# Human urine of kidney transplant recipients 4 weeks after surgery compared with living donors before donation (rows 1–264 of 528)

Urine from kidney recipients 4 weeks after living-donor transplantation was compared with urine from living donors before donation, using label-free mass spectrometry. At this stage the graft is recovering from surgery and cold ischaemia, and recipients take immunosuppressive drugs. Donors and recipients are different people, so the comparison also reflects differences between healthy donors and people who had kidney failure.

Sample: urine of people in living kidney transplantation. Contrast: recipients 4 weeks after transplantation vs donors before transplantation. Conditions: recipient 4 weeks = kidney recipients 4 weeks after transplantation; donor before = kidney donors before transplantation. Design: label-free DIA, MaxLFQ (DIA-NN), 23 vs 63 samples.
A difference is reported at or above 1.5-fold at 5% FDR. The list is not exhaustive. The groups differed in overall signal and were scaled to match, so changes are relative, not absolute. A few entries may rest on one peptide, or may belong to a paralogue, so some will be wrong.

Of 1066 proteins compared, 291 were higher and 237 lower in “recipient 4 weeks” than in “donor before”.

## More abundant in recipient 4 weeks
• RBP4 Retinol-binding protein 4 [P02753]	32×
• RBP2 Retinol-binding protein 2 [P50120]	22×
• FGG Fibrinogen gamma chain [P02679]	18×
• CA1 Carbonic anhydrase 1 [P00915]	18×
• FGB Fibrinogen beta chain [P02675]	17×
• C8G Complement component C8 gamma chain [P07360]	12×
• MYDGF Myeloid-derived growth factor [Q969H8]	11×
• CST6 Cystatin-M [Q15828]	11×
• PFN1 Profilin-1 [P07737]	11×
• A2M Alpha-2-macroglobulin [P01023]	11×
• HP Haptoglobin [P00738]	10×
• C3 Complement C3 [P01024]	9.4×
• B2M Beta-2-microglobulin [P61769]	9.2×
• CFH Complement factor H [P08603]	8.8×
• APOC1 Apolipoprotein C-I [P02654]	8.6×
• FETUB Fetuin-B [Q9UGM5]	8.6×
• APOB Apolipoprotein B-100 [P04114]	8.2×
• ADIPOQ Adiponectin [Q15848]	8.1×
• AZGP1 Zinc-alpha-2-glycoprotein [P25311]	7.9×
• ITIH1 Inter-alpha-trypsin inhibitor heavy chain H1 [P19827]	7.5×
• MYOC Myocilin [Q99972]	7.1×
• OGN Mimecan [P20774]	7×
• ORM1 Alpha-1-acid glycoprotein 1 [P02763]	6.9×
• C4BPA C4b-binding protein alpha chain [P04003]	6.9×
• KLKB1 Plasma kallikrein [P03952]	6.9×
• IGLV2-11 Immunoglobulin lambda variable 2-11 [P01706]	6.9×
• HRG Histidine-rich glycoprotein [P04196]	6.7×
• FABP7 Fatty acid-binding protein, brain [O15540]	6.7×
• TTR Transthyretin [P02766]	6.6×
• VSIG4 V-set and immunoglobulin domain-containing protein 4 [Q9Y279]	6.6×
• C5 Complement C5 [P01031]	6.4×
• IGHG3 Immunoglobulin heavy constant gamma 3 [P01860]	6.2×
• F13B Coagulation factor XIII B chain [P05160]	6.1×
• COTL1 Coactosin-like protein [Q14019]	6×
• IGFBP6 Insulin-like growth factor-binding protein 6 [P24592]	5.9×
• CPN1 Carboxypeptidase N catalytic chain [P15169]	5.9×
• CFHR4 Complement factor H-related protein 4 [Q92496]	5.8×
• AHSG Alpha-2-HS-glycoprotein [P02765]	5.7×
• GM2A Ganglioside GM2 activator [P17900]	5.7×
• F9 Coagulation factor IX [P00740]	5.7×
• C8A Complement component C8 alpha chain [P07357]	5.5×
• ORM2 Alpha-1-acid glycoprotein 2 [P19652]	5.5×
• C4B Complement C4-B [P0C0L5]	5.5×
• SH3BGRL3 SH3 domain-binding glutamic acid-rich-like protein 3 [Q9H299]	5.5×
• IGKV2D-29 Immunoglobulin kappa variable 2D-29 [A0A075B6S2]	5.4×
• HPX Hemopexin [P02790]	5.4×
• CTSZ Cathepsin Z [Q9UBR2]	5.4×
• SERPIND1 Heparin cofactor 2 [P05546]	5.3×
• C8B Complement component C8 beta chain [P07358]	5.3×
• PEBP4 Phosphatidylethanolamine-binding protein 4 [Q96S96]	5.2×
• CD93 Complement component C1q receptor [Q9NPY3]	5.1×
• IGKV3D-15 Immunoglobulin kappa variable 3D-15 [A0A087WSY6]	5.1×
• IGLV3-19 Immunoglobulin lambda variable 3-19 [P01714]	5×
• MLEC Malectin [Q14165]	5×
• FGA Fibrinogen alpha chain [P02671]	5×
• REG1B Lithostathine-1-beta [P48304]	5×
• SPINK1 Serine protease inhibitor Kazal-type 1 [P00995]	4.9×
• IGKV3-20 Immunoglobulin kappa variable 3-20 [P01619]	4.9×
• SH3BGRL Adapter SH3BGRL [O75368]	4.9×
• APOH Beta-2-glycoprotein 1 [P02749]	4.9×
• SPP2 Secreted phosphoprotein 24 [Q13103]	4.9×
• VCAM1 Vascular cell adhesion protein 1 [P19320]	4.8×
• LOX Protein-lysine 6-oxidase [P28300]	4.8×
• C6 Complement component C6 [P13671]	4.8×
• APOA4 Apolipoprotein A-IV [P06727]	4.8×
• C1S Complement C1s subcomponent [P09871]	4.8×
• KRT18 Keratin, type I cytoskeletal 18 [P05783]	4.8×
• IGKV6-21 Immunoglobulin kappa variable 6-21 [A0A0C4DH24]	4.7×
• ENPEP Glutamyl aminopeptidase [Q07075]	4.7×
• F12 Coagulation factor XII [P00748]	4.6×
• PILRA Paired immunoglobulin-like type 2 receptor alpha [Q9UKJ1]	4.5×
• DKK3 Dickkopf-related protein 3 [Q9UBP4]	4.5×
• DLL1 Delta-like protein 1 [O00548]	4.5×
• CFB Complement factor B [P00751]	4.5×
• HYOU1 Hypoxia up-regulated protein 1 [Q9Y4L1]	4.4×
• SERPINF1 Pigment epithelium-derived factor [P36955]	4.4×
• SIGLEC14 Sialic acid-binding Ig-like lectin 14 [Q08ET2]	4.4×
• IGLV3-25 Immunoglobulin lambda variable 3-25 [P01717]	4.4×
• ITIH4 Inter-alpha-trypsin inhibitor heavy chain H4 [Q14624]	4.3×
• GSN Gelsolin [P06396]	4.3×
• DPT Dermatopontin [Q07507]	4.3×
• IGKV3-7 Probable non-functional immunoglobulin kappa variable 3-7 [A0A075B6H7]	4.3×
• CPA1 Carboxypeptidase A1 [P15085]	4.2×
• IGKV6D-21/IGKV6D-41 Immunoglobulin kappa variable 6D-21 [A0A0A0MT36]	4.2×
• IGLL5 Immunoglobulin lambda-like polypeptide 5 [B9A064]	4.2×
• SOD1 Superoxide dismutase [Cu-Zn] [P00441]	4.2×
• PLG Plasminogen [P00747]	4.1×
• C1QC Complement C1q subcomponent subunit C [P02747]	4.1×
• LBP Lipopolysaccharide-binding protein [P18428]	4×
• IGLV2-8 Immunoglobulin lambda variable 2-8 [P01709]	3.9×
• CFHR2 Complement factor H-related protein 2 [P36980]	3.9×
• CFHR1 Complement factor H-related protein 1 [Q03591]	3.9×
• FCN3 Ficolin-3 [O75636]	3.9×
• SERPINC1 Antithrombin-III [P01008]	3.9×
• AGT Angiotensinogen [P01019]	3.9×
• C9 Complement component C9 [P02748]	3.9×
• AFM Afamin [P43652]	3.9×
• KRT8 Keratin, type II cytoskeletal 8 [P05787]	3.8×
• IGKJ1 Immunoglobulin kappa joining 1 [A0A0A0MT89]	3.8×
• IGKV3D-20 Immunoglobulin kappa variable 3D-20 [A0A0C4DH25]	3.8×
• PI16 Peptidase inhibitor 16 [Q6UXB8]	3.8×
• FABP1 Fatty acid-binding protein, liver [P07148]	3.8×
• PGM2 Phosphopentomutase [Q96G03]	3.7×
• FSTL3 Follistatin-related protein 3 [O95633]	3.7×
• TF Serotransferrin [P02787]	3.7×
• CPB2 Carboxypeptidase B2 [Q96IY4]	3.7×
• COLEC12 Collectin-12 [Q5KU26]	3.7×
• TIMP1 Metalloproteinase inhibitor 1 [P01033]	3.6×
• IGKV1-5 Immunoglobulin kappa variable 1-5 [P01602]	3.6×
• ITIH3 Inter-alpha-trypsin inhibitor heavy chain H3 [Q06033]	3.6×
• TLN1 Talin-1 [Q9Y490]	3.6×
• CD5L CD5 antigen-like [O43866]	3.5×
• REG1A Lithostathine-1-alpha [P05451]	3.4×
• SELENOP Selenoprotein P [P49908]	3.4×
• GC Vitamin D-binding protein [P02774]	3.3×
• IGLV3-21 Immunoglobulin lambda variable 3-21 [P80748]	3.3×
• IGF2 Insulin-like growth factor 2 [P01344]	3.3×
• F11R Junctional adhesion molecule A [Q9Y624]	3.3×
• HEBP2 Heme-binding protein 2 [Q9Y5Z4]	3.3×
• ENOPH1 Enolase-phosphatase E1 [Q9UHY7]	3.2×
• PTPRK Receptor-type tyrosine-protein phosphatase kappa [Q15262]	3.2×
• IGHD Immunoglobulin heavy constant delta [P01880]	3.2×
• CST3 Cystatin-C [P01034]	3.2×
• IGLC2/IGLC3 Immunoglobulin lambda constant 2 [P0DOY2]	3.2×
• ATP5F1A ATP synthase F(1) complex subunit alpha, mitochondrial [P25705]	3.1×
• LRG1 Leucine-rich alpha-2-glycoprotein [P02750]	3.1×
• AMBP Protein AMBP [P02760]	3.1×
• FABP3 Fatty acid-binding protein, heart [P05413]	3.1×
• FBLN5 Fibulin-5 [Q9UBX5]	3×
• LYVE1 Lymphatic vessel endothelial hyaluronic acid receptor 1 [Q9Y5Y7]	3×
• MRC1 Macrophage mannose receptor 1 [P22897]	3×
• HAAO 3-hydroxyanthranilate 3,4-dioxygenase [P46952]	3×

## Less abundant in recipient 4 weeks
• EGF Pro-epidermal growth factor [P01133]	8.5×
• PIK3IP1 Phosphoinositide-3-kinase-interacting protein 1 [Q96FE7]	7.2×
• SDC2 Syndecan-2 [P34741]	5.4×
• SDC4 Syndecan-4 [P31431]	5.2×
• ICOSLG ICOS ligand [O75144]	5×
• NTM Neurotrimin [Q9P121]	5×
• OPCML Opioid-binding protein/cell adhesion molecule [Q14982]	4.9×
• TSPAN8 Tetraspanin-8 [P19075]	4.6×
• CSF1 Macrophage colony-stimulating factor 1 [P09603]	4.6×
• UMOD Uromodulin [P07911]	4.6×
• GPC3 Glypican-3 [P51654]	4.4×
• TNFRSF10C Tumor necrosis factor receptor superfamily member 10C [O14798]	4.3×
• CEL Bile salt-activated lipase [P19835]	4.1×
• MAN1A1 Mannosyl-oligosaccharide 1,2-alpha-mannosidase IA [P33908]	4.1×
• IST1 IST1 homolog [P53990]	4×
• SLC2A5 Solute carrier family 2, facilitated glucose transporter member 5 [P22732]	4×
• MUC20 Mucin-20 [Q8N307]	4×
• B3GNT2 N-acetyllactosaminide beta-1,3-N-acetylglucosaminyltransferase 2 [Q9NY97]	3.9×
• NPHS2 Podocin [Q9NP85]	3.9×
• AXL Tyrosine-protein kinase receptor UFO [P30530]	3.9×
• CD9 CD9 antigen [P21926]	3.8×
• MELTF Melanotransferrin [P08582]	3.7×
• PTPRM Receptor-type tyrosine-protein phosphatase mu [P28827]	3.6×
• PODXL Podocalyxin [O00592]	3.6×
• VASN Vasorin [Q6EMK4]	3.6×
• ROBO4 Roundabout homolog 4 [Q8WZ75]	3.6×
• IGLON5 IgLON family member 5 [A6NGN9]	3.4×
• SIRPB2 Signal-regulatory protein beta-2 [Q5JXA9]	3.4×
• BGN Biglycan [P21810]	3.4×
• PDCD1LG2 Programmed cell death 1 ligand 2 [Q9BQ51]	3.4×
• SERPINA5 Plasma serine protease inhibitor [P05154]	3.3×
• GSTA1/GSTA2 Glutathione S-transferase A1 [P08263]	3.3×
• GOLM1 Golgi membrane protein 1 [Q8NBJ4]	3.3×
• PROZ Vitamin K-dependent protein Z [P22891]	3.3×
• CADM1 Cell adhesion molecule 1 [Q9BY67]	3.2×
• LILRA5 Leukocyte immunoglobulin-like receptor subfamily A member 5 [A6NI73]	3.2×
• MAN1C1 Mannosyl-oligosaccharide 1,2-alpha-mannosidase IC [Q9NR34]	3.2×
• XPNPEP2 Xaa-Pro aminopeptidase 2 [O43895]	3.2×
• MXRA8 Matrix remodeling-associated protein 8 [Q9BRK3]	3.2×
• GAS6 Growth arrest-specific protein 6 [Q14393]	3.2×
• TFF2 Trefoil factor 2 [Q03403]	3.1×
• CNTN1 Contactin-1 [Q12860]	3.1×
• ACP3 Prostatic acid phosphatase [P15309]	3.1×
• DPEP1 Dipeptidase 1 [P16444]	3.1×
• CDHR5 Cadherin-related family member 5 [Q9HBB8]	3.1×
• CHMP1B Charged multivesicular body protein 1b [Q7LBR1]	3.1×
• GPRC5B G-protein coupled receptor family C group 5 member B [Q9NZH0]	3×
• RTN4RL2 Reticulon-4 receptor-like 2 [Q86UN3]	3×
• RECK Reversion-inducing cysteine-rich protein with Kazal motifs [O95980]	2.9×
• TKFC Triokinase/FMN cyclase [Q3LXA3]	2.9×
• PROM2 Prominin-2 [Q8N271]	2.8×
• CPD Carboxypeptidase D [O75976]	2.8×
• MME Neprilysin [P08473]	2.8×
• MCAM Cell surface glycoprotein MUC18 [P43121]	2.8×
• KLK1 Kallikrein-1 [P06870]	2.8×
• MEGF9 Multiple epidermal growth factor-like domains protein 9 [Q9H1U4]	2.7×
• COL15A1 Collagen alpha-1(XV) chain [P39059]	2.7×
• CILP Cartilage intermediate layer protein 1 [O75339]	2.7×
• APLP2 Amyloid beta precursor like protein 2 [Q06481]	2.7×
• ACAN Aggrecan core protein [P16112]	2.7×
• CHMP2A Charged multivesicular body protein 2a [O43633]	2.7×
• CD44 CD44 antigen [P16070]	2.7×
• MIEN1 Migration and invasion enhancer 1 [Q9BRT3]	2.6×
• GPRC5C G-protein coupled receptor family C group 5 member C [Q9NQ84]	2.6×
• CLEC7A C-type lectin domain family 7 member A [Q9BXN2]	2.6×
• DDR1 Epithelial discoidin domain-containing receptor 1 [Q08345]	2.6×
• ADAMTSL2 ADAMTS-like protein 2 [Q86TH1]	2.6×
• HTRA1 Serine protease HTRA1 [Q92743]	2.6×
• CHMP5 Charged multivesicular body protein 5 [Q9NZZ3]	2.6×
• APP Amyloid-beta precursor protein [P05067]	2.5×
• AKR1B1 Aldo-keto reductase family 1 member B1 [P15121]	2.5×
• RNASE2 Non-secretory ribonuclease [P10153]	2.5×
• AMY2A Pancreatic alpha-amylase [P04746]	2.5×
• ATP1B1 Sodium/potassium-transporting ATPase subunit beta-1 [P05026]	2.5×
• CD81 CD81 antigen [P60033]	2.5×
• SHMT1 Serine hydroxymethyltransferase, cytosolic [P34896]	2.4×
• FLRT2 Leucine-rich repeat transmembrane protein FLRT2 [O43155]	2.4×
• PCDH9 Protocadherin-9 [Q9HC56]	2.4×
• PCDH19 Protocadherin-19 [Q8TAB3]	2.4×
• CRIM1 Cysteine-rich motor neuron 1 protein [Q9NZV1]	2.4×
• CD160 CD160 antigen [O95971]	2.4×
• SORL1 Sortilin-related receptor [Q92673]	2.4×
• MMRN2 Multimerin-2 [Q9H8L6]	2.4×
• PDCD6IP Programmed cell death 6-interacting protein [Q8WUM4]	2.4×
• DDC Aromatic-L-amino-acid decarboxylase [P20711]	2.4×
• CADM4 Cell adhesion molecule 4 [Q8NFZ8]	2.4×
• PGLS 6-phosphogluconolactonase [O95336]	2.4×
• ITFG1 T-cell immunomodulatory protein [Q8TB96]	2.3×
• QPCT Glutaminyl-peptide cyclotransferase [Q16769]	2.3×
• GPRC5A Retinoic acid-induced protein 3 [Q8NFJ5]	2.3×
• SUSD2 Sushi domain-containing protein 2 [Q9UGT4]	2.3×
• BROX BRO1 domain-containing protein BROX [Q5VW32]	2.3×
• INAFM2 Putative transmembrane protein INAFM2 [P0DMQ5]	2.3×
• TYRO3 Tyrosine-protein kinase receptor TYRO3 [Q06418]	2.3×
• MAL2 Protein MAL2 [Q969L2]	2.3×
• ARSF Arylsulfatase F [P54793]	2.3×
• LYPD3 Ly6/PLAUR domain-containing protein 3 [O95274]	2.3×
• PLAU Urokinase-type plasminogen activator [P00749]	2.3×
• EPHB2 Ephrin type-B receptor 2 [P29323]	2.3×
• PCDHGC3 Protocadherin gamma-C3 [Q9UN70]	2.2×
• ICAM1 Intercellular adhesion molecule 1 [P05362]	2.2×
• TSPAN1 Tetraspanin-1 [O60635]	2.2×
• BCAM Basal cell adhesion molecule [P50895]	2.2×
• CD58 Lymphocyte function-associated antigen 3 [P19256]	2.2×
• CRB2 Protein crumbs homolog 2 [Q5IJ48]	2.2×
• VPS4A Vacuolar protein sorting-associated protein 4A [Q9UN37]	2.2×
• CD82 CD82 antigen [P27701]	2.2×
• ANXA7 Annexin A7 [P20073]	2.2×
• KIF12 Kinesin-like protein KIF12 [Q96FN5]	2.2×
• PDGFRB Platelet-derived growth factor receptor beta [P09619]	2.2×
• UBB/UBC/RPS27A/… Polyubiquitin-B [P0CG47]	2.2×
• SEMA5A Semaphorin-5A [Q13591]	2.2×
• CA14 Carbonic anhydrase 14 [Q9ULX7]	2.2×
• IL2RB Interleukin-2 receptor subunit beta [P14784]	2.1×
• ASS1 Argininosuccinate synthase [P00966]	2.1×
• ITM2B Integral membrane protein 2B [Q9Y287]	2.1×
• DEFB1 Beta-defensin 1 [P60022]	2.1×
• CYSTM1 Cysteine-rich and transmembrane domain-containing protein 1 [Q9H1C7]	2.1×
• NCSTN Nicastrin [Q92542]	2.1×
• PPIC Peptidyl-prolyl cis-trans isomerase C [P45877]	2.1×
• LTBP2 Latent-transforming growth factor beta-binding protein 2 [Q14767]	2.1×
• COL6A1 Collagen alpha-1(VI) chain [P12109]	2.1×
• CHMP4B Charged multivesicular body protein 4b [Q9H444]	2.1×
• ATRN Attractin [O75882]	2.1×
• BHMT Betaine--homocysteine S-methyltransferase 1 [Q93088]	2.1×
• GLG1 Golgi apparatus protein 1 [Q92896]	2.1×
• GGT1 Glutathione hydrolase 1 proenzyme [P19440]	2.1×
• RRAS2 Ras-related protein R-Ras2 [P62070]	2×
• PLXDC2 Plexin domain-containing protein 2 [Q6UX71]	2×
• GNB2 Guanine nucleotide-binding protein G(I)/G(S)/G(T) subunit beta-2 [P62879]	2×
• CD47 Leukocyte surface antigen CD47 [Q08722]	2×

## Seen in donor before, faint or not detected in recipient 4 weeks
• TACC2 Transforming acidic coiled-coil-containing protein 2 [O95359]	51/63 replicates

Small plasma proteins that the proximal tubule normally reabsorbs, such as retinol-binding protein 4 and beta-2-microglobulin, are much higher in recipient urine, as are larger plasma proteins like fibrinogen, complement C3 and alpha-2-macroglobulin. Uromodulin and epidermal growth factor precursor, both made by healthy tubules, are lower, as are the podocyte proteins podocin and podocalyxin. The rise in carbonic anhydrase 1, a red blood cell protein, may reflect blood in the urine after surgery.